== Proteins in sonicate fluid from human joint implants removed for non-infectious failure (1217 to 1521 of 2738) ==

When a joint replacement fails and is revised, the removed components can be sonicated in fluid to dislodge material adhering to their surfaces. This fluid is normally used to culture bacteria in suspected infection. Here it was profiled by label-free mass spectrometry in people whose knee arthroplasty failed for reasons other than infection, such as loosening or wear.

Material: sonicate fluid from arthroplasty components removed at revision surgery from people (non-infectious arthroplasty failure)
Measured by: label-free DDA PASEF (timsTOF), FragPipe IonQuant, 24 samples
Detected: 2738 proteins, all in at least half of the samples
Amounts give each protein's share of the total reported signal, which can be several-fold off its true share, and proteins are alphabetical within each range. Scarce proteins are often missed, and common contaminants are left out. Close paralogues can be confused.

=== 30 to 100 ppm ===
Medium-chain specific acyl-CoA dehydrogenase, mitochondrial (ACADM)
Aggrecan core protein (ACAN)
Acyl-coenzyme A thioesterase 1 (ACOT1)
ADP-dependent glucokinase (ADPGK)
Aldo-keto reductase family 1 member C2 (AKR1C2)
Alpha-aminoadipic semialdehyde dehydrogenase (ALDH7A1)
Apolipoprotein C-II (APOC2)
RNA helicase aquarius (AQR)
ATP synthase F(0) complex subunit k, mitochondrial (ATP5MK)
Transcription factor BTF3 (BTF3)
Calcium/calmodulin-dependent protein kinase type II subunit delta (CAMK2D)
Caveolae-associated protein 3 (CAVIN3)
Coiled-coil domain-containing protein 80 (CCDC80)
Macrosialin (CD68)
CD81 antigen (CD81)
Phosphatidate cytidylyltransferase 2 (CDS2)
COP9 signalosome complex subunit 4 (COPS4)
Cytochrome c oxidase subunit 5A, mitochondrial (COX5A)
Carnitine O-palmitoyltransferase 1, liver isoform (CPT1A)
Tyrosine-protein kinase CSK (CSK)
Casein kinase II subunit alpha (CSNK2A1)
Chondroitin sulfate proteoglycan 4 (CSPG4)
Protein diaphanous homolog 1 (DIAPH1)
Dematin (DMTN)
DnaJ homolog subfamily C member 3 (DNAJC3)
Dynamin-1-like protein (DNM1L)
Dedicator of cytokinesis protein 2 (DOCK2)
Cytoplasmic dynein 1 intermediate chain 2 (DYNC1I2)
Eukaryotic translation initiation factor 2 subunit 2 (EIF2S2)
Eukaryotic translation initiation factor 4 gamma 2 (EIF4G2)
Emerin (EMD)
Band 4.1-like protein 3 (EPB41L3)
Fibulin-5 (FBLN5)
Formin-like protein 1 (FMNL1)
Stalled ribosome sensor GCN1 (GCN1)
Glutamine--fructose-6-phosphate aminotransferase [isomerizing] 1 (GFPT1)
Glyoxalase domain-containing protein 4 (GLOD4)
Guanine nucleotide-binding protein subunit alpha-13 (GNA13)
N-acetylglucosamine-6-sulfatase (GNS)
Glycophorin-A (GYPA)
Histone H3.3 (H3-3A)
Very-long-chain (3R)-3-hydroxyacyl-CoA dehydratase 3 (HACD3)
Hydroxyacylglutathione hydrolase, mitochondrial (HAGH)
Beta-hexosaminidase subunit alpha (HEXA)
Heterogeneous nuclear ribonucleoprotein H2 (HNRNPH2)
Heat shock protein 105 kDa (HSPH1)
Isocitrate dehydrogenase [NAD] subunit alpha, mitochondrial (IDH3A)
Immunoglobulin heavy constant delta (IGHD)
Immunoglobulin heavy variable 1-24 (IGHV1-24)
Immunoglobulin heavy variable 2-26 (IGHV2-26)
Immunoglobulin heavy variable 2-70D (IGHV2-70D)
Immunoglobulin kappa variable 2-30 (IGKV2-30)
Immunoglobulin lambda variable 3-25 (IGLV3-25)
Immunoglobulin lambda variable 7-43 (IGLV7-43)
Immunoglobulin lambda variable 8-61 (IGLV8-61)
2-hydroxyacyl-CoA lyase 2 (ILVBL)
Immunoglobulin superfamily containing leucine-rich repeat protein (ISLR)
Inosine triphosphate pyrophosphatase (ITPA)
Alpha-2-macroglobulin receptor-associated protein (LRPAP1)
Latent-transforming growth factor beta-binding protein 1 (LTBP1)
Dolichyl-diphosphooligosaccharide--protein glycosyltransferase subunit MAGT1 (MAGT1)
Mitogen-activated protein kinase 14 (MAPK14)
Malignant T-cell-amplified sequence 1 (MCTS1)
C-type mannose receptor 2 (MRC2)
S-methyl-5'-thioadenosine phosphorylase (MTAP)
Myotrophin (MTPN)
Unconventional myosin-Ig (MYO1G)
NADH dehydrogenase [ubiquinone] 1 beta subcomplex subunit 10 (NDUFB10)
Protein NipSnap homolog 2 (NIPSNAP2)
Nuclear ubiquitous casein and cyclin-dependent kinase substrate 1 (NUCKS1)
Out at first protein homolog (OAF)
Dynamin-like GTPase OPA1, mitochondrial (OPA1)
Prolyl 3-hydroxylase 1 (P3H1)
Bifunctional phosphoribosylaminoimidazole carboxylase/phosphoribosylaminoimidazole succinocarboxamide synthetase (PAICS)
Serine/threonine-protein kinase PAK 2 (PAK2)
Proliferating cell nuclear antigen (PCNA)
Pleckstrin homology domain-containing family O member 2 (PLEKHO2)
Proteolipid protein 2 (PLP2)
Plexin domain-containing protein 2 (PLXDC2)
Peptidyl-prolyl cis-trans isomerase C (PPIC)
Serine/threonine-protein phosphatase 2A catalytic subunit alpha isoform (PPP2CA)
Protein kinase C delta type (PRKCD)
Proteasome subunit beta type-2 (PSMB2)
Ras-related protein Rab-21 (RAB21)
Ras-related protein Rab-5A (RAB5A)
Radixin (RDX)
Protein RER1 (RER1)
Ribonuclease 4 (RNASE4)
Large ribosomal subunit protein P1 (RPLP1)
Sec1 family domain-containing protein 1 (SCFD1)
Syntenin-1 (SDCBP)
Protein transport protein Sec61 subunit beta (SEC61B)
Serine hydroxymethyltransferase, mitochondrial (SHMT2)
Small nuclear ribonucleoprotein Sm D1 (SNRPD1)
Spondin-1 (SPON1)
Signal recognition particle 14 kDa protein (SRP14)
Signal recognition particle receptor subunit alpha (SRPRA)
Serine/arginine-rich splicing factor 7 (SRSF7)
Signal transducer and activator of transcription 3 (STAT3)
Serine/threonine-protein kinase 10 (STK10)
Serine-threonine kinase receptor-associated protein (STRAP)
Activated RNA polymerase II transcriptional coactivator p15 (SUB1)
Succinate--CoA ligase [GDP-forming] subunit beta, mitochondrial (SUCLG2)
Transmembrane 9 superfamily member 2 (TM9SF2)
Calcium load-activated calcium channel (TMCO1)
Transmembrane emp24 domain-containing protein 2 (TMED2)
Tropomodulin-3 (TMOD3)
Thiol S-methyltransferase TMT1A (TMT1A)
Tensin-3 (TNS3)
Torsin-1A-interacting protein 1 (TOR1AIP1)
Tubulin polymerization-promoting protein family member 3 (TPPP3)
Ubiquitin carboxyl-terminal hydrolase 9X (USP9X)
Protein VAC14 homolog (VAC14)

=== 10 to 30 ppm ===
ATP-binding cassette sub-family E member 1 (ABCE1)
ATP-binding cassette sub-family F member 1 (ABCF1)
Lysosomal acid phosphatase (ACP2)
Long-chain-fatty-acid--CoA ligase 4 (ACSL4)
Adenylosuccinate synthetase isozyme 2 (ADSS2)
S-adenosylhomocysteine hydrolase-like protein 1 (AHCYL1)
GTP:AMP phosphotransferase AK3, mitochondrial (AK3)
Aldehyde dehydrogenase family 16 member A1 (ALDH16A1)
AP-1 complex subunit mu-1 (AP1M1)
AP-3 complex subunit beta-1 (AP3B1)
Amyloid beta A4 precursor protein-binding family B member 1-interacting protein (APBB1IP)
DCC-interacting protein 13-alpha (APPL1)
ADP-ribosylation factor 6 (ARF6)
Rho GTPase-activating protein 18 (ARHGAP18)
Beta-arrestin-1 (ARRB1)
Ubiquitin-like-conjugating enzyme ATG3 (ATG3)
Ubiquitin-like modifier-activating enzyme ATG7 (ATG7)
V-type proton ATPase 116 kDa subunit a 1 (ATP6V0A1)
V-type proton ATPase subunit d 1 (ATP6V0D1)
Beta-1,4-galactosyltransferase 1 (B4GALT1)
Apoptosis regulator BAX (BAX)
Mitotic checkpoint protein BUB3 (BUB3)
CD276 antigen (CD276)
Leukocyte surface antigen CD47 (CD47)
SLAM family member 5 (CD84)
Cholesteryl ester transfer protein (CETP)
Complement factor H-related protein 5 (CFHR5)
Properdin (CFP)
MICOS complex subunit MIC19 (CHCHD3)
C-type lectin domain family 11 member A (CLEC11A)
Clathrin interactor 1 (CLINT1)
2',3'-cyclic-nucleotide 3'-phosphodiesterase (CNP)
Protein canopy homolog 2 (CNPY2)
COP9 signalosome complex subunit 2 (COPS2)
Cytochrome c oxidase subunit 5B, mitochondrial (COX5B)
Cytochrome c oxidase subunit 7A2, mitochondrial (COX7A2)
Carboxypeptidase M (CPM)
Serine/threonine-protein phosphatase CPPED1 (CPPED1)
Cellular retinoic acid-binding protein 2 (CRABP2)
Cysteine-rich protein 2 (CRIP2)
Quinone oxidoreductase (CRYZ)
Exportin-2 (CSE1L)
Dipeptidyl peptidase 1 (CTSC)
Pro-cathepsin H (CTSH)
Dolichyl-diphosphooligosaccharide--protein glycosyltransferase subunit DAD1 (DAD1)
L-xylulose reductase (DCXR)
Probable ATP-dependent RNA helicase DDX46 (DDX46)
Dihydrolipoyllysine-residue acetyltransferase component of pyruvate dehydrogenase complex, mitochondrial (DLAT)
Dolichol-phosphate mannosyltransferase subunit 1 (DPM1)
Dipeptidyl peptidase 4 (DPP4)
Dipeptidyl peptidase 2 (DPP7)
Dysferlin (DYSF)
Eukaryotic translation initiation factor 3 subunit I (EIF3I)
Eukaryotic translation initiation factor 4E (EIF4E)
Echinoderm microtubule-associated protein-like 4 (EML4)
Gamma-enolase (ENO2)
Extended synaptotagmin-2 (ESYT2)
Eukaryotic peptide chain release factor subunit 1 (ETF1)
RNA-binding protein EWS (EWSR1)
Protein FAM162A (FAM162A)
Fructose-1,6-bisphosphatase isozyme 2 (FBP2)
Adrenodoxin, mitochondrial (FDX1)
Peptidyl-prolyl cis-trans isomerase FKBP3 (FKBP3)
Folate receptor beta (FOLR2)
Ras GTPase-activating protein-binding protein 1 (G3BP1)
UDP-glucose 4-epimerase (GALE)
Galactose mutarotase (GALM)
Glycine amidinotransferase, mitochondrial (GATM)
Guanylate-binding protein 1 (GBP1)
GDP-L-fucose synthase (GFUS)
Glia maturation factor beta (GMFB)
Phosphatidylinositol-glycan-specific phospholipase D (GPLD1)
Glutathione synthetase (GSS)
Glycogenin-1 (GYG1)
Histone H3.2 (H3C15)
GDH/6PGL endoplasmic bifunctional protein (H6PD)
Histone deacetylase 1 (HDAC1)
3-hydroxyisobutyrate dehydrogenase, mitochondrial (HIBADH)
HLA class I histocompatibility antigen, C alpha chain (HLA-C)
HLA class II histocompatibility antigen, DP alpha 1 chain (HLA-DPA1)
Porphobilinogen deaminase (HMBS)
High mobility group protein HMG-I/HMG-Y (HMGA1)
Non-histone chromosomal protein HMG-17 (HMGN2)
Heterogeneous nuclear ribonucleoprotein D-like (HNRNPDL)
Heterogeneous nuclear ribonucleoprotein H3 (HNRNPH3)
Heterogeneous nuclear ribonucleoprotein U-like protein 1 (HNRNPUL1)
E3 ubiquitin-protein ligase HUWE1 (HUWE1)
Immunoglobulin heavy variable 3-23 (IGHV3-23)
Immunoglobulin heavy variable 3-64D (IGHV3-64D)
Immunoglobulin heavy variable 4-28 (IGHV4-28)
Immunoglobulin lambda variable 2-8 (IGLV2-8)
Inosine-5'-monophosphate dehydrogenase 2 (IMPDH2)
Importin-7 (IPO7)
Integrin beta-3 (ITGB3)
Lysine--tRNA ligase (KARS1)
KH domain-containing, RNA-binding, signal transduction-associated protein 1 (KHDRBS1)
Far upstream element-binding protein 2 (KHSRP)
Kinesin light chain 1 (KLC1)
Kynureninase (KYNU)
Laminin subunit beta-1 (LAMB1)
Laminin subunit beta-2 (LAMB2)
Delta(14)-sterol reductase LBR (LBR)
Mitochondrial proton/calcium exchanger protein (LETM1)
Lysyl oxidase homolog 2 (LOXL2)
Latexin (LXN)
Microtubule-actin cross-linking factor 1, isoforms 1/2/3/4/5 (MACF1)
Mesencephalic astrocyte-derived neurotrophic factor (MANF)
Amine oxidase [flavin-containing] A (MAOA)
Mitogen-activated protein kinase 3 (MAPK3)
Membrane-bound acylglycerophosphatidylinositol O-acyltransferase MBOAT7 (MBOAT7)
Matrix metalloproteinase-19 (MMP19)
Macrophage scavenger receptor types I and II (MSR1)
Hepatocyte growth factor-like protein (MST1)
Myosin-11 (MYH11)
Unconventional myosin-XVIIIa (MYO18A)
Unconventional myosin-Ie (MYO1E)
Neutrophil cytosol factor 4 (NCF4)
Nicastrin (NCSTN)
Bifunctional heparan sulfate N-deacetylase/N-sulfotransferase 1 (NDST1)
NADH dehydrogenase [ubiquinone] iron-sulfur protein 2, mitochondrial (NDUFS2)
NADH dehydrogenase [ubiquinone] flavoprotein 1, mitochondrial (NDUFV1)
Protein Niban 1 (NIBAN1)
N-acetylneuraminate lyase (NPL)
Neuropilin-1 (NRP1)
Nucleobindin-2 (NUCB2)
Oxysterol-binding protein-related protein 8 (OSBPL8)
Prolyl 4-hydroxylase subunit alpha-2 (P4HA2)
28 kDa heat- and acid-stable phosphoprotein (PDAP1)
PDZ and LIM domain protein 1 (PDLIM1)
PDZ and LIM domain protein 5 (PDLIM5)
Protein PML (PML)
Inorganic pyrophosphatase (PPA1)
Protein phosphatase 1F (PPM1F)
Serine/threonine-protein phosphatase PP1-beta catalytic subunit (PPP1CB)
Serine/threonine-protein phosphatase 6 catalytic subunit (PPP6C)
Prolyl endopeptidase (PREP)
Peroxiredoxin-like 2A (PRXL2A)
Proteasome subunit beta type-8 (PSMB8)
26S proteasome regulatory subunit 6B (PSMC4)
26S proteasome non-ATPase regulatory subunit 14 (PSMD14)
26S proteasome non-ATPase regulatory subunit 4 (PSMD4)
26S proteasome non-ATPase regulatory subunit 7 (PSMD7)
26S proteasome non-ATPase regulatory subunit 9 (PSMD9)
Prostaglandin-H2 D-isomerase (PTGDS)
Serine/threonine-protein phosphatase 2A activator (PTPA)
Tyrosine-protein phosphatase non-receptor type 1 (PTPN1)
Glutamine--tRNA ligase (QARS1)
Dihydropteridine reductase (QDPR)
Ran-specific GTPase-activating protein (RANBP1)
Ras-related protein Rap-1A (RAP1A)
RNA-binding protein 3 (RBM3)
Retinol dehydrogenase 11 (RDH11)
Non-secretory ribonuclease (RNASE2)
RNA-binding protein RO60 (RO60)
Replication protein A 70 kDa DNA-binding subunit (RPA1)
Large ribosomal subunit protein eL29 (RPL29)
Small ribosomal subunit protein eS28 (RPS28)
Ras-related GTP-binding protein C (RRAGC)
Ribosomal L1 domain-containing protein 1 (RSL1D1)
Sorting and assembly machinery component 50 homolog (SAMM50)
Retinoid-inducible serine carboxypeptidase (SCPEP1)
Protein transport protein Sec24C (SEC24C)
Protein sel-1 homolog 1 (SEL1L)
Splicing factor 3B subunit 2 (SF3B2)
S-phase kinase-associated protein 1 (SKP1)
Tricarboxylate transport protein, mitochondrial (SLC25A1)
Mitochondrial carnitine/acylcarnitine carrier protein (SLC25A20)
Zinc transporter SLC39A7 (SLC39A7)
Structural maintenance of chromosomes protein 3 (SMC3)
SPARC-related modular calcium-binding protein 1 (SMOC1)
Small nuclear ribonucleoprotein E (SNRPE)
Sorbitol dehydrogenase (SORD)
Sepiapterin reductase (SPR)
Signal recognition particle 9 kDa protein (SRP9)
Stomatin-like protein 2, mitochondrial (STOML2)
Syntaxin-12 (STX12)
Succinate--CoA ligase [ADP-forming] subunit beta, mitochondrial (SUCLA2)
Thy-1 membrane glycoprotein (THY1)
Voltage-gated monoatomic cation channel TMEM109 (TMEM109)
Thymosin beta-10 (TMSB10)
Mitochondrial import receptor subunit TOM40 homolog (TOMM40)
Mitochondrial import receptor subunit TOM70 (TOMM70)
Tripeptidyl-peptidase 2 (TPP2)
E3 ubiquitin/ISG15 ligase TRIM25 (TRIM25)
Translin (TSN)
Thioredoxin domain-containing protein 12 (TXNDC12)
Thioredoxin domain-containing protein 17 (TXNDC17)
E3 ubiquitin-protein ligase UBR4 (UBR4)
Cytochrome b-c1 complex subunit 8 (UQCRQ)
Ubiquitin carboxyl-terminal hydrolase 7 (USP7)
Actin-binding protein WASF2 (WASF2)
Tyrosine--tRNA ligase, cytoplasmic (YARS1)